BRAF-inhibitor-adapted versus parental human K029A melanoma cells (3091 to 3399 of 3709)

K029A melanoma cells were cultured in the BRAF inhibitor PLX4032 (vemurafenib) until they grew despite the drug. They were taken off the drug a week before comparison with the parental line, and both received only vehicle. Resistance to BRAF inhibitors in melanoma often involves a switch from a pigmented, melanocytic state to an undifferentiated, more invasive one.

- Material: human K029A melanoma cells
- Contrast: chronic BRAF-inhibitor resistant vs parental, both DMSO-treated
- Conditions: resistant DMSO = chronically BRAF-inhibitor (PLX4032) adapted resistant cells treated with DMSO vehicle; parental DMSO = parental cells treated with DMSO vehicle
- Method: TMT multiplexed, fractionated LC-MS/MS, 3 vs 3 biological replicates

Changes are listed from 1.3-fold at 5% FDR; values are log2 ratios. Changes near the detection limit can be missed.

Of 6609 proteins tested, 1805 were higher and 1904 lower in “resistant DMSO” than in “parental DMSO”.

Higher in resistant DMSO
gene	protein_id	protein	log2_ratio
NDUFB8	O95169	NADH dehydrogenase [ubiquinone] 1 beta subcomplex subunit 8, mitochondrial	+0.5
PUS7L	Q9H0K6	Pseudouridylate synthase PUS7L	+0.5
PDS5A	Q29RF7	Sister chromatid cohesion protein PDS5 homolog A	+0.5
LAS1L	Q9Y4W2	Ribosomal biogenesis protein LAS1L	+0.5
WDR36	Q8NI36	WD repeat-containing protein 36	+0.5
ECHDC1	Q9NTX5	Ethylmalonyl-CoA decarboxylase	+0.5
NFYC	Q13952	Nuclear transcription factor Y subunit gamma	+0.5
NKIRAS1	Q9NYS0	NF-kappa-B inhibitor-interacting Ras-like protein 1	+0.5
NOL3	O60936	Nucleolar protein 3	+0.5
LARP1	Q6PKG0	La-related protein 1	+0.5
SETD3	Q86TU7	Actin-histidine N-methyltransferase	+0.5
ETNK1	Q9HBU6	Ethanolamine kinase 1	+0.5
RFWD3	Q6PCD5	E3 ubiquitin-protein ligase RFWD3	+0.5
KCTD5	H3BSS5	BTB/POZ domain-containing protein KCTD5	+0.5
ANKIB1	Q9P2G1	Ankyrin repeat and IBR domain-containing protein 1	+0.5
PTPN2	P17706	Tyrosine-protein phosphatase non-receptor type 2	+0.5
PEDS1-UBE2V1	I3L0A0	HCG2044781	+0.5
TMEM33	P57088	Transmembrane protein 33	+0.5
GMIP	Q9P107	GEM-interacting protein	+0.5
LENG1	Q96BZ8	Leukocyte receptor cluster member 1	+0.5
AARSD1	Q9BTE6	Alanyl-tRNA editing protein Aarsd1	+0.5
PSMB5	P28074	Proteasome subunit beta type-5	+0.5
ENSA	Q5T5H1	Alpha-endosulfine	+0.5
MED14	O60244	Mediator of RNA polymerase II transcription subunit 14	+0.5
NRAS	P01111	GTPase NRas	+0.5
CWF19L1	Q69YN2	CWF19-like protein 1	+0.5
RALGPS2	Q86X27	Ras-specific guanine nucleotide-releasing factor RalGPS2	+0.5
SUGP1	Q8IWZ8	SURP and G-patch domain-containing protein 1	+0.5
DCAF13	A0A087WT20	DDB1- and CUL4-associated factor 13	+0.5
C3	P01024	Complement C3	+0.5
SMARCA2	P51531	SWI/SNF-related matrix-associated actin-dependent regulator of chromatin subfamily A member 2	+0.5
HSPA1B	A0A0G2JIW1	Heat shock 70 kDa protein 1B	+0.5
NUDCD2	Q8WVJ2	NudC domain-containing protein 2	+0.5
PRPF19	Q9UMS4	Pre-mRNA-processing factor 19	+0.5
SMG8	Q8ND04	Nonsense-mediated mRNA decay factor SMG8	+0.5
MAST4	O15021	Microtubule-associated serine/threonine-protein kinase 4	+0.4
CFAP97	Q9P2B7	Cilia- and flagella-associated protein 97	+0.4
SDCCAG8	Q86SQ7	Serologically defined colon cancer antigen 8	+0.4
MRM3	Q9HC36	rRNA methyltransferase 3, mitochondrial	+0.4
TRPS1	Q9UHF7	Zinc finger transcription factor Trps1	+0.4
MAP1S	Q66K74	Microtubule-associated protein 1S	+0.4
RIPOR1	Q6ZS17	Rho family-interacting cell polarization regulator 1	+0.4
ESRRA	P11474	Steroid hormone receptor ERR1	+0.4
TRAF3IP2	O43734	E3 ubiquitin ligase TRAF3IP2	+0.4
DDX49	Q9Y6V7	Probable ATP-dependent RNA helicase DDX49	+0.4
ELK1	P19419	ETS domain-containing protein Elk-1	+0.4
FTSJ3	Q8IY81	pre-rRNA 2'-O-ribose RNA methyltransferase FTSJ3	+0.4
EZR	E7EQR4	Ezrin	+0.4
TELO2	Q9Y4R8	Telomere length regulation protein TEL2 homolog	+0.4
NASP	P49321	Nuclear autoantigenic sperm protein	+0.4
MAP9	Q49MG5	Microtubule-associated protein 9	+0.4
EIF1AX	P47813	Eukaryotic translation initiation factor 1A, X-chromosomal	+0.4
SETMAR	Q53H47	Histone-lysine N-methyltransferase SETMAR	+0.4
JMY	Q8N9B5	Junction-mediating and -regulatory protein	+0.4
FAM136A	Q96C01	Protein FAM136A	+0.4
PSMD14	O00487	26S proteasome non-ATPase regulatory subunit 14	+0.4
MRPS15	P82914	Small ribosomal subunit protein uS15m	+0.4
AKAP8	O43823	A-kinase anchor protein 8	+0.4
E9PCH4	E9PCH4	Rap guanine nucleotide exchange factor 6	+0.4
TARS2	Q9BW92	Threonine--tRNA ligase, mitochondrial	+0.4
ELOA	Q14241	Elongin-A	+0.4
FAM32A	Q9Y421	Protein FAM32A	+0.4
NOL8	Q76FK4	Nucleolar protein 8	+0.4
PPP2R5E	Q16537	Serine/threonine-protein phosphatase 2A 56 kDa regulatory subunit epsilon isoform	+0.4
DOCK1	A0A096LNH6	Dedicator of cytokinesis protein 1	+0.4
HIP1	O00291	Huntingtin-interacting protein 1	+0.4
TLR3	O15455	Toll-like receptor 3	+0.4
NELFCD	H0UI80	Negative elongation factor C/D	+0.4
DDX39A	O00148	ATP-dependent RNA helicase DDX39A	+0.4
SRP72	O76094	Signal recognition particle subunit SRP72	+0.4
COPS7A	Q9UBW8	COP9 signalosome complex subunit 7a	+0.4
KHNYN	O15037	Protein KHNYN	+0.4
DDX6	P26196	Probable ATP-dependent RNA helicase DDX6	+0.4
AGO3	Q9H9G7	Protein argonaute-3	+0.4
IPO11	Q9UI26	Importin-11	+0.4
CISD3	P0C7P0	CDGSH iron-sulfur domain-containing protein 3, mitochondrial	+0.4
EIF2A	Q9BY44	Eukaryotic translation initiation factor 2A	+0.4
ATG5	Q9H1Y0	Autophagy protein 5	+0.4
BTF3	P20290	Transcription factor BTF3	+0.4
OGFR	Q9NZT2	Opioid growth factor receptor	+0.4
ZNF326	Q5BKZ1	DBIRD complex subunit ZNF326	+0.4
CCT4	P50991	T-complex protein 1 subunit delta	+0.4
ADPRS	Q9NX46	ADP-ribosylhydrolase ARH3	+0.4
PRCC	Q92733	Proline-rich protein PRCC	+0.4
UBE2B	P63146	Ubiquitin-conjugating enzyme E2 B	+0.4
COASY	Q13057	Bifunctional coenzyme A synthase	+0.4
RHPN2	Q8IUC4	Rhophilin-2	+0.4
LYRM7	Q5U5X0	Complex III assembly factor LYRM7	+0.4
EIF1AD	Q8N9N8	Probable RNA-binding protein EIF1AD	+0.4
CWC25	Q9NXE8	Pre-mRNA-splicing factor CWC25 homolog	+0.4
FIZ1	Q96SL8	Flt3-interacting zinc finger protein 1	+0.4
L2HGDH	Q9H9P8	L-2-hydroxyglutarate dehydrogenase, mitochondrial	+0.4
MSH3	P20585	DNA mismatch repair protein Msh3	+0.4
FUBP1	Q96AE4	Far upstream element-binding protein 1	+0.4
UBE2T	Q9NPD8	Ubiquitin-conjugating enzyme E2 T	+0.4
PHIP	Q8WWQ0	PH-interacting protein	+0.4
MRPS25	P82663	Small ribosomal subunit protein mS25	+0.4
CENPK	Q9BS16	Centromere protein K	+0.4
MTMR6	Q9Y217	Phosphatidylinositol-3,5-bisphosphate 3-phosphatase MTMR6	+0.4
TTC27	Q6P3X3	Tetratricopeptide repeat protein 27	+0.4
ATXN3	F5H211	Ataxin-3	+0.4
CCDC97	Q96F63	Coiled-coil domain-containing protein 97	+0.4
PALM2AKAP2	Q9Y2D5	PALM2-AKAP2 fusion protein	+0.4
TBL1X	O60907	F-box-like/WD repeat-containing protein TBL1X	+0.4
PHLDA3	Q9Y5J5	Pleckstrin homology-like domain family A member 3	+0.4
FANCB	Q8NB91	Fanconi anemia group B protein	+0.4
CDK5	Q00535	Cyclin-dependent kinase 5	+0.4
RNPC3	Q96LT9	RNA-binding region-containing protein 3	+0.4
NUDT15	Q9NV35	Nucleotide triphosphate diphosphatase NUDT15	+0.4
POGLUT3	Q7Z4H8	Protein O-glucosyltransferase 3	+0.4
RRP15	Q9Y3B9	RRP15-like protein	+0.4
PFDN2	Q9UHV9	Prefoldin subunit 2	+0.4
MIS12	Q9H081	Protein MIS12 homolog	+0.4
ZNF462	Q96JM2	Zinc finger protein 462	+0.4
UMPS	P11172	Uridine 5'-monophosphate synthase	+0.4
TRMT10C	Q7L0Y3	tRNA methyltransferase 10 homolog C	+0.4
ERAP1	Q9NZ08	Endoplasmic reticulum aminopeptidase 1	+0.4
BAG4	O95429	BAG family molecular chaperone regulator 4	+0.4
RASAL2	Q9UJF2	Ras GTPase-activating protein nGAP	+0.4
METTL16	Q86W50	RNA N(6)-adenosine-methyltransferase METTL16	+0.4
RBM4B	Q9BQ04	RNA-binding protein 4B	+0.4
RWDD4	Q6NW29	RWD domain-containing protein 4	+0.4
KIAA1143	Q96AT1	Uncharacterized protein KIAA1143	+0.4
PA2G4	Q9UQ80	Proliferation-associated protein 2G4	+0.4
ETFB	P38117	Electron transfer flavoprotein subunit beta	+0.4
PREP	P48147	Prolyl endopeptidase	+0.4
PDCD6	O75340	Programmed cell death protein 6	+0.4
SREK1	Q8WXA9	Splicing regulatory glutamine/lysine-rich protein 1	+0.4
TRMT1	Q9NXH9	tRNA (guanine(26)-N(2))-dimethyltransferase	+0.4
DSCC1	Q9BVC3	Sister chromatid cohesion protein DCC1	+0.4
STX18	Q9P2W9	Syntaxin-18	+0.4
CASC3	O15234	Protein CASC3	+0.4
PLS1	Q14651	Plastin-1	+0.4
DNTTIP2	Q5QJE6	Deoxynucleotidyltransferase terminal-interacting protein 2	+0.4
PUF60	Q9UHX1	Poly(U)-binding-splicing factor PUF60	+0.4
NKRF	O15226	NF-kappa-B-repressing factor	+0.4
SF3B3	Q15393	Splicing factor 3B subunit 3	+0.4
DHX35	Q9H5Z1	Probable ATP-dependent RNA helicase DHX35	+0.4
ZCRB1	Q8TBF4	Zinc finger CCHC-type and RNA-binding motif-containing protein 1	+0.4
MED12	Q93074	Mediator of RNA polymerase II transcription subunit 12	+0.4
NELFA	A0A0C4DFX9	Negative elongation factor A	+0.4
RPS19	P39019	Small ribosomal subunit protein eS19	+0.4
RPS27	P42677	Small ribosomal subunit protein eS27	+0.4
CACYBP	Q9HB71	Calcyclin-binding protein	+0.4
HDGF	P51858	Hepatoma-derived growth factor	+0.4
SCAF11	Q99590	Protein SCAF11	+0.4
CYP1A1	P04798	Cytochrome P450 1A1	+0.4
UQCC6	Q69YU5	Ubiquinol-cytochrome c reductase complex assembly factor 6	+0.4
MKRN2	Q9H000	E3 ubiquitin-protein ligase makorin-2	+0.4
GART	P22102	Trifunctional purine biosynthetic protein adenosine-3	+0.4
NDUFAF7	Q7L592	Protein arginine methyltransferase NDUFAF7, mitochondrial	+0.4
MTPN	P58546	Myotrophin	+0.4
GCFC2	P16383	Intron Large complex component GCFC2	+0.4
CHML	P26374	Rab proteins geranylgeranyltransferase component A 2	+0.4

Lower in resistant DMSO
gene_name	protein_id	name	log2_ratio
RASA2	A0A0A0MSJ9	Ras GTPase-activating protein 2	-0.5
TBK1	Q9UHD2	Serine/threonine-protein kinase TBK1	-0.5
CYTH2	Q99418	Cytohesin-2	-0.5
PREB	Q9HCU5	Guanine nucleotide-exchange factor SEC12	-0.5
REEP3	Q6NUK4	Receptor expression-enhancing protein 3	-0.5
MYSM1	Q5VVJ2	Deubiquitinase MYSM1	-0.5
STOM	P27105	Stomatin	-0.5
LSG1	Q9H089	Large subunit GTPase 1 homolog	-0.5
PMPCA	Q10713	Mitochondrial-processing peptidase subunit alpha	-0.5
RAD17	O75943	Cell cycle checkpoint protein RAD17	-0.5
IDH3A	P50213	Isocitrate dehydrogenase [NAD] subunit alpha, mitochondrial	-0.5
NHERF1	O14745	Na(+)/H(+) exchange regulatory cofactor NHE-RF1	-0.5
NT5DC2	Q9H857	5'-nucleotidase domain-containing protein 2	-0.5
FUCA2	Q9BTY2	Plasma alpha-L-fucosidase	-0.5
ATF2	P15336	Cyclic AMP-dependent transcription factor ATF-2	-0.5
SUCLG2	Q96I99	Succinate--CoA ligase [GDP-forming] subunit beta, mitochondrial	-0.5
PWP1	Q13610	Periodic tryptophan protein 1 homolog	-0.5
CCNB2	O95067	G2/mitotic-specific cyclin-B2	-0.5
TRPC4AP	Q8TEL6	Short transient receptor potential channel 4-associated protein	-0.5
HSPBAP1	Q96EW2	HSPB1-associated protein 1	-0.5
FBXO45	P0C2W1	F-box/SPRY domain-containing protein 1	-0.5
TMEM131	Q92545	Transmembrane protein 131	-0.5
ACOT9	Q9Y305	Acyl-coenzyme A thioesterase 9, mitochondrial	-0.5
LYN	P07948	Tyrosine-protein kinase Lyn	-0.5
RNF14	Q9UBS8	E3 ubiquitin-protein ligase RNF14	-0.5
LDLRAP1	Q5SW96	Low density lipoprotein receptor adapter protein 1	-0.5
OSTF1	Q92882	Osteoclast-stimulating factor 1	-0.5
PTPN23	Q9H3S7	Tyrosine-protein phosphatase non-receptor type 23	-0.5
ATP2C1	P98194	Calcium-transporting ATPase type 2C member 1	-0.5
RAB5C	P51148	Ras-related protein Rab-5C	-0.5
FHL3	Q13643	Four and a half LIM domains protein 3	-0.5
TRIM11	Q96F44	E3 ubiquitin-protein ligase TRIM11	-0.5
TRAF3	Q13114	TNF receptor-associated factor 3	-0.5
ADO	Q96SZ5	2-aminoethanethiol dioxygenase	-0.5
OARD1	Q9Y530	ADP-ribose glycohydrolase OARD1	-0.5
GLS	O94925	Glutaminase kidney isoform, mitochondrial	-0.5
AP3M2	P53677	AP-3 complex subunit mu-2	-0.5
YPEL5	P62699	Protein yippee-like 5	-0.5
TTLL12	Q14166	Tubulin--tyrosine ligase-like protein 12	-0.5
MYL6	B7Z6Z4	cDNA FLJ56329, highly similar to Myosin light polypeptide 6	-0.5
NCSTN	Q92542	Nicastrin	-0.5
EEFSEC	P57772	Selenocysteine-specific elongation factor	-0.5
HADH	Q16836	Hydroxyacyl-coenzyme A dehydrogenase, mitochondrial	-0.5
PRKAR1A	P10644	cAMP-dependent protein kinase type I-alpha regulatory subunit	-0.5
KAT14	Q9H8E8	Cysteine-rich protein 2-binding protein	-0.5
LRPAP1	P30533	Alpha-2-macroglobulin receptor-associated protein	-0.5
EEF1B2	P24534	Elongation factor 1-beta	-0.5
TAOK1	Q7L7X3	Serine/threonine-protein kinase TAO1	-0.5
ZBED1	O96006	E3 SUMO-protein ligase ZBED1	-0.5
SUCLG1	P53597	Succinate--CoA ligase [ADP/GDP-forming] subunit alpha, mitochondrial	-0.5
PLD3	Q8IV08	5'-3' exonuclease PLD3	-0.5
ARPC5	O15511	Actin-related protein 2/3 complex subunit 5	-0.5
DYNC1LI1	Q9Y6G9	Cytoplasmic dynein 1 light intermediate chain 1	-0.5
PPIB	P23284	Peptidyl-prolyl cis-trans isomerase B	-0.5
AGPAT5	Q9NUQ2	1-acyl-sn-glycerol-3-phosphate acyltransferase epsilon	-0.5
SEC63	Q9UGP8	Translocation protein SEC63 homolog	-0.5
MOSPD2	Q8NHP6	Motile sperm domain-containing protein 2	-0.5
RTCB	Q9Y3I0	RNA-splicing ligase RtcB homolog	-0.5
GOSR2	I3NI02	Golgi SNAP receptor complex member 2	-0.5
SURF4	O15260	Surfeit locus protein 4	-0.5
PIP5K1A	Q99755	Phosphatidylinositol 4-phosphate 5-kinase type-1 alpha	-0.5
RNPEP	Q9H4A4	Aminopeptidase B	-0.5
LRRC8C	Q8TDW0	Volume-regulated anion channel subunit LRRC8C	-0.5
TMA7	Q9Y2S6	Translation machinery-associated protein 7	-0.5
MLYCD	O95822	Malonyl-CoA decarboxylase, mitochondrial	-0.5
OCRL	Q01968	Inositol polyphosphate 5-phosphatase OCRL	-0.5
VDAC1	P21796	Non-selective voltage-gated ion channel VDAC1	-0.5
POLK	Q9UBT6	DNA polymerase kappa	-0.5
MFN2	O95140	Mitofusin-2	-0.5
RNMT	O43148	mRNA cap guanine-N(7) methyltransferase	-0.5
GNPDA1	D6RFF8	Glucosamine-6-phosphate isomerase	-0.5
EWSR1	Q01844	RNA-binding protein EWS	-0.5
PRKCD	Q05655	Protein kinase C delta type	-0.5
PPIF	P30405	Peptidyl-prolyl cis-trans isomerase F, mitochondrial	-0.5
FNDC3A	Q9Y2H6	Fibronectin type-III domain-containing protein 3A	-0.5
SUCLA2	A0A2R8Y6Y7	Succinate--CoA ligase	-0.5
FBH1	Q8NFZ0	F-box DNA helicase 1	-0.5
DNAJB12	J3KPS0	DnaJ (Hsp40) homolog, subfamily B, member 12, isoform CRA_c	-0.5
HOOK3	Q86VS8	Protein Hook homolog 3	-0.5
MARCHF7	Q9H992	E3 ubiquitin-protein ligase MARCHF7	-0.5
PHPT1	Q9NRX4	14 kDa phosphohistidine phosphatase	-0.5
NOP9	Q86U38	Nucleolar protein 9	-0.5
PARVA	J3KNQ4	Alpha-parvin	-0.5
CBX1	P83916	Chromobox protein homolog 1	-0.5
STAT6	P42226	Signal transducer and activator of transcription 6	-0.5
ERP44	Q9BS26	Endoplasmic reticulum resident protein 44	-0.5
GNAQ	P50148	Guanine nucleotide-binding protein G(q) subunit alpha	-0.5
ATP5MPL	G3V556	ATP synthase membrane subunit 6.8PL	-0.5
STK38	Q15208	Serine/threonine-protein kinase 38	-0.5
IKBKB	O14920	Inhibitor of nuclear factor kappa-B kinase subunit beta	-0.5
STAM2	O75886	Signal transducing adapter molecule 2	-0.5
SPECC1L	Q69YQ0	Cytospin-A	-0.5
ACTR3	P61158	Actin-related protein 3	-0.5
AP5M1	E7EQ45	AP-5 complex subunit mu-1	-0.5
SPRYD4	Q8WW59	SPRY domain-containing protein 4	-0.5
FAM91A1	Q658Y4	Protein FAM91A1	-0.5
GCC2	Q8IWJ2	GRIP and coiled-coil domain-containing protein 2	-0.5
KIF18B	Q86Y91	Kinesin-like protein KIF18B	-0.5
PLGRKT	Q9HBL7	Plasminogen receptor (KT)	-0.5
BRCA1	P38398	Breast cancer type 1 susceptibility protein	-0.5
DNAJC3	Q13217	DnaJ homolog subfamily C member 3	-0.5
STK38L	Q9Y2H1	Serine/threonine-protein kinase 38-like	-0.5
SNAP23	O00161	Synaptosomal-associated protein 23	-0.5
TP53BP2	Q13625	Apoptosis-stimulating of p53 protein 2	-0.5
UBAC2	Q8NBM4	Ubiquitin-associated domain-containing protein 2	-0.5
HBS1L	Q9Y450	HBS1-like protein	-0.5
ABHD17B	Q5VST6	Alpha/beta hydrolase domain-containing protein 17B	-0.5
ASXL2	Q76L83	Putative Polycomb group protein ASXL2	-0.5
RYBP	Q8N488	RING1 and YY1-binding protein	-0.5
CHKA	P35790	Choline kinase alpha	-0.5
SPTLC1	O15269	Serine palmitoyltransferase 1	-0.5
ORC4	O43929	Origin recognition complex subunit 4	-0.5
CHD6	Q8TD26	Chromodomain-helicase-DNA-binding protein 6	-0.5
AMMECR1L	Q6DCA0	AMMECR1-like protein	-0.5
TMED5	Q9Y3A6	Transmembrane emp24 domain-containing protein 5	-0.5
PSMB8	X5D2R7	Proteasome subunit beta	-0.5
USP9X	Q93008	Ubiquitin carboxyl-terminal hydrolase 9X	-0.5
BLOC1S3	Q6QNY0	Biogenesis of lysosome-related organelles complex 1 subunit 3	-0.5
BLM	P54132	RecQ-like DNA helicase BLM	-0.5
PC	P11498	Pyruvate carboxylase, mitochondrial	-0.5
GNG12	Q9UBI6	Guanine nucleotide-binding protein G(I)/G(S)/G(O) subunit gamma-12	-0.5
ACOT7	O00154	Cytosolic acyl coenzyme A thioester hydrolase	-0.5
FLNA	P21333	Filamin-A	-0.5
CHD7	Q9P2D1	Chromodomain-helicase-DNA-binding protein 7	-0.5
ADISSP	Q9GZN8	Adipose-secreted signaling protein	-0.5
F8W031	F8W031	DUF3456 domain-containing protein	-0.5
BIRC6	Q9NR09	Dual E2 ubiquitin-conjugating enzyme/E3 ubiquitin-protein ligase BIRC6	-0.5
PUM2	Q8TB72	Pumilio homolog 2	-0.5
VPS26A	O75436	Vacuolar protein sorting-associated protein 26A	-0.5
NSD3	Q9BZ95	Histone-lysine N-methyltransferase NSD3	-0.5
HNRNPH3	P31942	Heterogeneous nuclear ribonucleoprotein H3	-0.5
AP3M1	Q9Y2T2	AP-3 complex subunit mu-1	-0.5
NBAS	A2RRP1	NBAS subunit of NRZ tethering complex	-0.5
TRUB2	O95900	Pseudouridylate synthase TRUB2, mitochondrial	-0.5
CCDC91	Q7Z6B0	Coiled-coil domain-containing protein 91	-0.5
XRCC5	P13010	X-ray repair cross-complementing protein 5	-0.5
CTPS2	Q9NRF8	CTP synthase 2	-0.5
MDC1	Q14676	Mediator of DNA damage checkpoint protein 1	-0.5
UBE4B	O95155	Ubiquitin conjugation factor E4 B	-0.5
IQGAP1	P46940	Ras GTPase-activating-like protein IQGAP1	-0.5
UQCRC2	P22695	Cytochrome b-c1 complex subunit 2, mitochondrial	-0.5
MEX3D	Q86XN8	RNA-binding protein MEX3D	-0.5
BUB1	O43683	Mitotic checkpoint serine/threonine-protein kinase BUB1	-0.5
MAPK3	P27361	Mitogen-activated protein kinase 3	-0.5
TBC1D22A	Q8WUA7	TBC1 domain family member 22A	-0.5
PDK1	Q15118	[Pyruvate dehydrogenase (acetyl-transferring)] kinase isozyme 1, mitochondrial	-0.5
ZBTB40	Q9NUA8	Zinc finger and BTB domain-containing protein 40	-0.5
CYRIB	Q9NUQ9	CYFIP-related Rac1 interactor B	-0.5
HDDC2	Q7Z4H3	5'-deoxynucleotidase HDDC2	-0.5
TCF20	Q9UGU0	Transcription factor 20	-0.5
PLPBP	O94903	Pyridoxal phosphate homeostasis protein	-0.5
TDP2	O95551	Tyrosyl-DNA phosphodiesterase 2	-0.5
MAPKAPK2	P49137	MAP kinase-activated protein kinase 2	-0.5
USP39	Q53GS9	Ubiquitin carboxyl-terminal hydrolase 39	-0.5
GLTP	Q9NZD2	Glycolipid transfer protein	-0.5